== GEO10172p1 (mRpS18C), Drosophila melanogaster [Q9VA81] ==

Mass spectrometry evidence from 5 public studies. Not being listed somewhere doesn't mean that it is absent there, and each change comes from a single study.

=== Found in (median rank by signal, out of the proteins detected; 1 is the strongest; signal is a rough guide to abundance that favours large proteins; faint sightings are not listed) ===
* flight muscle — no. 720 of 2200 (1 study)
* larva — no. 2100 of 5100 (2 studies, 1700 to 2500)
* prepupa — no. 2700 of 6900 (1 study)
* whole body — no. 1800 of 3100 (1 study)
* testis — no. 3200 of 5700 (1 study)